**6alpha-Hydroxycholestanol**

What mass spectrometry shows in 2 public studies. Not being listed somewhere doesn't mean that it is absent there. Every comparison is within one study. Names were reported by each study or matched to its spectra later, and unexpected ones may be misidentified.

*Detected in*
  liver (Homo sapiens) [1 study]
  blood plasma (Homo sapiens) [1 study]
  RAW264.7 cells (Mus musculus) [1 study]

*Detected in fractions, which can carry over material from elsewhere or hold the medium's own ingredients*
  RAW264.7 cells, dense microsomes (Mus musculus) [1 study]
  RAW264.7 cells, mitochondria (Mus musculus) [1 study]
  RAW264.7 cells, nucleus (Mus musculus) [1 study]
  RAW264.7 cells, plasma membrane (Mus musculus) [1 study]

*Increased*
  cirrhosis vs normal liver histology, in blood plasma from adult patients undergoing surgery: 1.9-fold (n=20)